## Danio rerio chchd6b – Coiled-coil-helix-coiled-coil-helix domain containing 6b

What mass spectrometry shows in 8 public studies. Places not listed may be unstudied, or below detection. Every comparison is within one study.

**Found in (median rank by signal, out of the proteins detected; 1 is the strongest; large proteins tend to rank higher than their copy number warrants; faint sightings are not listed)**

- ventricle [#270 of 5000 (1 study)]
- atrium [#310 of 5300 (1 study)]
- heart atrium [#280 of 830 (1 study)]
- heart [#630 of 1200 (1 study)]
- liver [#1500 of 5200 (1 study)]
- gastrointestinal tract [#1100 of 1700 (1 study)]
- PAC2 cells [#3000 of 6400 (1 study)]
- larva [#3300 of 6000 (1 study)]
- larval trunk [#3300 of 5700 (1 study)]